Phosphomannomutase 1 (Pmm1), Mus musculus [O35621]

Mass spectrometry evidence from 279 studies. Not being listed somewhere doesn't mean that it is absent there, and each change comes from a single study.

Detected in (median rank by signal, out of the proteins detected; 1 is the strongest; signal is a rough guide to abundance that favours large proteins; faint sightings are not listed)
- nucleus accumbens; #820 of 5400 (1 study)
- pancreatic cancer organoids; #1100 of 5100 (1 study)
- cultured hippocampal neurons; #1100 of 4400 (1 study)
- morula; #810 of 2400 (4 studies, 380 to 1400)
- peripheral nerve; #950 of 2900 (1 study)
- primary neurons; #1700 of 9200 (1 study)
- dentate gyrus; #1100 of 3800 (2 studies, 810 to 1500)
- colon (Mus musculus with Citrobacter rodentium); #1300 of 4700 (1 study)
- midbrain; #1400 of 5100 (1 study)
- thoracic aorta; #1800 of 7900 (1 study)
- cortex; #1300 of 4200 (3 studies, 1000 to 1800)
- frontal cortex; #1500 of 5400 (2 studies, 1300 to 1700)
- blastocyst; #1400 of 4200 (5 studies, 370 to 3100)
- striatum; #1600 of 5700 (7 studies, 980 to 3100)
- oocytes; #1500 of 4700 (2 studies, 1000 to 1900)
- sciatic nerve; #1500 of 4500 (5 studies, 1100 to 2500)
- hippocampal neurons; #1900 of 7300 (2 studies, 1800 to 1900)
- hypothalamus; #1700 of 6200 (6 studies, 510 to 2500)
- embryonic stem cells; #1600 of 5000 (23 studies, middle half 1400 to 2100)
- hippocampus; #1600 of 4500 (36 studies, middle half 1300 to 1900)
- ventral tegmental area; #1400 of 3200 (1 study)
- brain; #1700 of 5200 (40 studies, middle half 1300 to 2200)
- brainstem; #1700 of 5000 (2 studies, 1400 to 2100)
- thalamus; #2300 of 8800 (1 study)
- brown adipose tissue; #1900 of 6100 (3 studies, 1200 to 4600)
- corpus callosum; #1800 of 5100 (2 studies)
- cerebral cortex; #1800 of 5000 (13 studies, middle half 1500 to 2100)
- olfactory bulb; #1900 of 5200 (2 studies, 1500 to 2300)
- prefrontal cortex; #2000 of 5600 (4 studies, 1500 to 2400)
- dorsal root ganglion; #2400 of 7900 (3 studies, 2100 to 2500)
- pluripotent stem cells; #2200 of 7000 (1 study)
- cortico-hippocampal neurons; #1700 of 3800 (1 study)
- neural stem cells; #2100 of 6000 (2 studies)
- late 1-cell embryo; #2000 of 5200 (2 studies, 1200 to 2800)
- small cell lung cancer cells; #2100 of 5700 (1 study)
- cortical neurons; #2100 of 5400 (6 studies, 1200 to 3300)
- Neuro-2a cells; #2400 of 6900 (3 studies, 2300 to 2400)
- CT26 cells; #1300 of 2100 (1 study)
- neural retina; #2300 of 6200 (2 studies, 2300 to 2400)
- neuroblastoma tumor; #2700 of 8200 (2 studies, 2500 to 2900)
- gastruloids; #2100 of 5000 (1 study)
- 8-cell embryo; #1900 of 3900 (2 studies, 1400 to 2400)
- CLU177 cells; #1900 of 4100 (1 study)
- retina; #2000 of 4500 (11 studies, middle half 1300 to 2500)
- quadriceps muscle; #1900 of 4000 (1 study)
- medial prefrontal cortex; #1600 of 2400 (1 study)
- hippocampal CA pyramidal cell layer; #2000 of 3800 (1 study)
- bone marrow-derived macrophages; #2800 of 7200 (2 studies, 1100 to 4500)
- spinal cord; #2000 of 3500 (3 studies, 1500 to 2100)
- testis; #3400 of 9600 (2 studies, 3200 to 3600)
- kidney; #2900 of 6700 (5 studies, 1300 to 4700)
- mini-oocytes; #2700 of 6000 (1 study)
- dentate gyrus granule cell layer; #2200 of 3700 (1 study)
- CGR8 cells; #2900 of 6000 (1 study)
- spermatocytes; #3200 of 7000 (1 study)
- cerebellum; #3000 of 6300 (6 studies, 2400 to 3800)
- BV-2 cells; #3200 of 7100 (2 studies, 2700 to 3700)
- forebrain excitatory neurons; #2600 of 4700 (1 study)
- B16-F10 cells; #3400 of 7400 (1 study)
- adipose tissue; #3200 of 6500 (1 study)
- NIH-3T3 cells; #3300 of 6800 (1 study)
- E0771 cells; #3100 of 6000 (1 study)
- spermatogonia; #3400 of 7300 (1 study)
- C2C12 cells; #3500 of 7200 (1 study)
- jejunum; #3600 of 7600 (2 studies, 2100 to 5100)
- cortical astrocytes; #3400 of 6500 (1 study)
- IMG microglial cells; #3800 of 8300 (1 study)
- CD8+ T cells; #3800 of 7100 (3 studies, 3400 to 4500)
- embryonic fibroblasts; #3800 of 6700 (15 studies, middle half 3000 to 4100)
- astrocytes; #3800 of 6800 (2 studies, 3600 to 4000)
- NSC-34 cells; #3700 of 6300 (1 study)
- Ba/F3 cells; #3600 of 5700 (1 study)
- forebrain; #4200 of 7600 (1 study)
- LLC cells; #3600 of 5500 (1 study)
- Hepa 1-6 cells; #4300 of 7800 (1 study)
- spinal cord stem cell cultures; #4400 of 7700 (1 study)
- lung fibroblasts; #4400 of 7100 (1 study)
- N9 microglia; #4200 of 6300 (1 study)
- CD4+ T cells; #4400 of 6900 (2 studies, 3800 to 5000)
- podocytes; #4600 of 7400 (1 study)
- ovary; #4700 of 7900 (1 study)
- tenocytes; #4200 of 6200 (1 study)
- MutuDC cells; #4400 of 6400 (1 study)
- spinal cord macrophages; #5200 of 8400 (1 study)
- ML-1 cells; #4900 of 7000 (1 study)
- stomach; #4900 of 7100 (1 study)
- subcutaneous adipose tissue; #5500 of 8700 (1 study)
- visceral adipose tissue; #5700 of 8700 (1 study)
- lung; #6400 of 9700 (1 study)

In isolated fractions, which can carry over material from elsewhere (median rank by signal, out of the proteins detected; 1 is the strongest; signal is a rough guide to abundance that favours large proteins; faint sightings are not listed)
- brain endothelial cells, extracellular vesicles; #760 of 4900 (1 study)
- frontal cortex, synaptosomes; #610 of 3000 (1 study)
- stem cells, chromatin; #870 of 4300 (1 study)
- hippocampus, cytosol; #1300 of 7800 (1 study)
- cortical neuron neurites, neurites; #1100 of 4500 (1 study)
- brain, synaptoneurosomes; #1200 of 4300 (1 study)
- cerebral cortex, cytosol; #1700 of 8200 (1 study)
- embryonic stem cells, chromatin; #1700 of 7900 (1 study)
- cerebral cortex, synaptosomes; #2100 of 8100 (1 study)
- hippocampus, synaptosomes; #2200 of 8100 (1 study)
- cerebral cortex, synaptoneurosomes; #2400 of 8600 (1 study)

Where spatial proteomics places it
- cytosol; E14TG2a cells

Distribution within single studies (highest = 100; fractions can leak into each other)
- brain 100, liver 20, kidney 18
- MII oocytes 100, late 1-cell embryo 40, late 2-cell embryo 38
- blastocyst 100, morula 93, 8-cell embryo 37, late 1-cell embryo 33, down to late 2-cell embryo 14
- BV-2 cells 100, cultured microglia 25, microglia 7
- hippocampus 100, cerebral cortex 97, cerebellum 49
- brain 100, kidney 17, liver 14
- brain 100, stomach 23, large intestine 21, spleen 21, down to lung 14
- sciatic nerve 100, dorsal spinal cord 59, dorsal root ganglion 51, paw skin 15
- hippocampus 100, striatum 99, frontal cortex 95, septum 95, down to cerebellum 35

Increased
- 8-cell embryo vs 4-cell embryo [mouse oocytes and preimplantation embryos]: 2x (n=3)
- LPS + IL-4 stimulation vs naive [primary B cells from mouse lymph nodes, activated in culture]: quantified only in LPS + IL-4 (n=3)
- activated vs naive [primary B cells from mouse lymph nodes]: quantified only in Activated control (n=3)
- TLR9 ligand added vs none, in wild-type B cells stimulated with anti-IgM and anti-CD40 [splenic CD23+ B cells from mice, purified and stimulated in vitro]: 1.6x (n=4)
- TLR9 ligand added vs none, in Rock1 knockout B cells stimulated with anti-IgM and anti-CD40 [splenic CD23+ B cells from mice, purified and stimulated in vitro]: 1.6x (n=4)
- anti-IgM (40 h) vs naive [B cells purified from lymph nodes of adult C57BL/6 mice]: quantified only in IgM (n=3)
- anti-IgM + anti-CD40 (40 h) vs naive [B cells purified from lymph nodes of adult C57BL/6 mice]: quantified only in IgM + CD40 (n=3)
- anti-IgM + anti-CD40 + IL-4 (40 h) vs naive [B cells purified from lymph nodes of adult C57BL/6 mice]: quantified only in IgM + CD40 + IL-4 (n=3)
- anti-IgM + IL-4 (40 h) vs naive [B cells purified from lymph nodes of adult C57BL/6 mice]: quantified only in IgM + IL-4 (n=3)
- blastocyst vs full-grown oocyte [blastocysts from C57BL/6J female x PWK/PhJ male mice, cultured in vitro from 8-cell embryos vs full-grown oocytes of C57BL/6J female mice]: quantified only in Blastocyst (n=2)
- FOXO inhibitor vs none, both under mTOR inhibitor for 2 days [single pre-implantation mouse embryos]: 1.8x (n=5)
- Compound 27 Elovl1 inhibitor (5 days) vs vehicle [cytoplasmic fraction of bone marrow cells from INR leukemic mice co-cultured with bone marrow endothelial cells]: 1.6x (n=3)
- sorafenib vs DMSO [C2C12 mouse myotubes]: quantified only in Sorafenib (n=3)
- CD3/CD28 activation for 24 h vs non-stimulated, empty vector [primary CD4+ T cells from mice transduced with an empty vector]: 2.5x (n=4)
- CD3/CD28 activation for 48 h vs non-stimulated, empty vector [primary CD4+ T cells from mice transduced with an empty vector]: 4.3x (n=4)
- CD3/CD28 stimulation for 48 h vs not stimulated, Foxk1 knockout [CD8+ T cells from wild-type mice]: 2.8x (n=4)
- serum/LIF steady state vs 2iL ground state [mouse E14Tg2a embryonic stem cells]: 1.6x (n=3)
- epiblast-like stem cells (72 h) vs 2iL ground state [mouse E14Tg2a embryonic stem cells]: 1.9x (n=3)
- 2iL to serum/LIF for 1 day vs 2iL [mouse E14Tg2a embryonic stem cells]: 1.7x (n=3)
- 2iL to serum/LIF for 3 days vs 2iL [mouse E14Tg2a embryonic stem cells]: 1.8x (n=3)
- 2iL to serum/LIF for 7 days vs 2iL [mouse E14Tg2a embryonic stem cells]: 1.8x (n=3)
- epiblast-like cells (48 h differentiation) vs naive embryonic stem cells, both wild type [epiblast-like cells differentiated for 48 h from mouse J1 embryonic stem cells vs naive mouse J1 embryonic stem cells cultured in 2i/LIF]: 1.5x (n=3)
- 48 h vs 0 h [mouse embryonic stem cell-derived gastruloids]: 1.6x (n=3)
- 6-AN/Cys@ZIF-8 (24 h) vs untreated [mouse Hepa1-6 hepatoma cells]: 1.6x (n=4)
- LPS (24 h) vs untreated, in Kdm5b knockout cells [immortalized adult-derived mouse microglial (IMG) cells]: 1.8x (n=3)
- Pam3CSK4 priming then transfected lipid IVa vs untreated [immortalized bone-marrow-derived macrophages from mice]: 2.5x (n=3)
- Foxn1 overexpression vs GFP control, both in hypoxia [cultured mouse keratinocytes co-cultured with dermal fibroblasts]: 1.8x
- CCl4 vs olive oil control [liver of male C57BL/6 mice]: 1.6x (n=3)
- IgE and IL-4 vs untreated [cultured primary mouse mast cells]: 1.5x (n=4)
- IL-4 and IL-33 vs untreated [cultured primary mouse mast cells]: 2.1x (n=4)
- IgE, IL-4 and IL-33 vs untreated [cultured primary mouse mast cells]: 1.7x (n=4)
- GCN2iB vs DMSO, in low arginine medium [mouse MBEC4 brain microvascular endothelial cells]: 1.6x (n=3)
- 4F mini-oocytes (day 21) vs in vivo fully grown oocytes [oocyte-like cells (mini-oocytes) induced in culture from mouse embryonic stem cells vs fully grown oocytes collected from ovaries of mice]: 1.7x (n=3)
- morula vs 8-cell embryo [mouse oocytes and preimplantation embryos]: 2.2x (n=3)
- P0 vs E17 [neocortex lysate of CD-1 mice]: 1.9x (n=3)
- valinomycin vs vehicle [mouse NIH-3T3 fibroblasts]: 5.5x (n=3)

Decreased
- rapamycin vs no rapamycin, both with anti-IgM + anti-CD40 + IL-4 [primary B cells from mouse lymph nodes, activated in culture]: 5x (n=3)
- MYCi361 vs untreated, both activated [primary B cells from mouse lymph nodes]: 1.6x (n=3)
- mTOR inhibitor (2 days) vs normal E4.5 [single pre-implantation mouse embryos]: 2x (n=5)
- FOXO inhibitor vs none, both with L-carnitine under mTOR inhibitor for 5 days [single pre-implantation mouse embryos]: 2.2x (n=5)
- high-fat diet vs normal chow diet [interscapular brown adipose tissue of mice]: 1.4x (n=4)
- Zbed6 knockout vs wild type [C2C12 mouse myoblast cells]: 2.5x
- Igf2 GGCT motif deletion vs wild type [C2C12 mouse myoblast cell lysates]: 1.8x
- mTOR inhibitor (12 h) vs untreated [mouse E14 embryonic stem cells]: 2.4x (n=3)
- mTOR inhibitor (24 h) vs untreated [mouse E14 embryonic stem cells]: 2.8x (n=3)
- mTOR inhibitor (48 h) vs untreated [mouse E14 embryonic stem cells]: 3x (n=3)
- 50 nM rapamycin (40 h) vs DMSO in control cells [mouse EPP2 pancreatic cancer cells with doxycycline-induced Cas9]: 1.6x (n=5)
- 72 h vs 0 h [mouse embryonic stem cell-derived gastruloids]: 1.9x (n=3)
- 96 h vs 0 h [mouse embryonic stem cell-derived gastruloids]: 2.3x (n=3)
- 120 h vs 0 h [mouse embryonic stem cell-derived gastruloids]: 3.6x (n=3)
- late 1-cell embryos vs MII oocytes [late 1-cell embryos of B6D2F1 mice vs metaphase II oocytes of B6D2F1 mice]: 2.5x (n=2)
- Slc6a6 (TauT) knockout vs wild type [Lin-negative leukemia stem cells sorted from spleens of leukemic mice]: 1.5x (n=5)
- NPLC0393 vs no NPLC0393, both with CCl4 [liver of male C57BL/6 mice]: 1.7x (n=3)
- osmotic stress (sucrose 450 mosm/L, 24 h) vs control medium, both Bpgm knockdown [mouse embryonic fibroblast (MEF) cells]: 2x (n=5)
- LPS vs untreated, in ROSA control knockout cells [RAW264.7-Dox-Cas9 mouse macrophage cells with Cas9 induced by doxycycline]: 1.6x (n=3)
- zygotene vs leptotene spermatocytes [sorted male germ cells from mouse testis]: 46x (n=3)
- fluvastatin pre-treatment vs none, both LPS + IL-4 in normal medium [splenic B cells from adult C57BL/6J mice]: 1.7x (n=4)
- corneal abrasion (18 h) vs basal, in Pax6+/+ mice [tears of adult female mice]: 1.9x (n=5)

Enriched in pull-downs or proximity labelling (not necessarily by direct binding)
- TMEM192-3xHA anti-HA LysoIP vs untagged background, cells expressing human APOE4 [anti-HA lysosome immunoprecipitates from mouse Neuro-2a neuroblastoma cells]: 270x (n=3)

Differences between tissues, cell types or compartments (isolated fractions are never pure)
- brain capillary fraction vs whole brain lysate [Mus musculus]: quantified only in whole brain (n=4)
- isolated brain endothelial cells vs full brain tissue [Mus musculus]: 38x lower (n=4)
- cerebellum vs frontal cortex [Mus musculus]: 2.6x lower (n=8)
- kidney vs brain [Mus musculus]: 5.7x lower (n=2)
- kidney vs brain [Mus musculus]: 6x lower (n=2)
- liver vs brain [Mus musculus]: 5x lower (n=2)
- liver vs brain [Mus musculus]: 7.1x lower (n=2)

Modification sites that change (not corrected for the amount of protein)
- S242 phosphorylation (O35621): Ybx1 shRNA knockdown vs non-targeting shRNA [mouse Ba/F3 pro-B cells expressing JAK2 V617F]: 2.1x lower (n=4)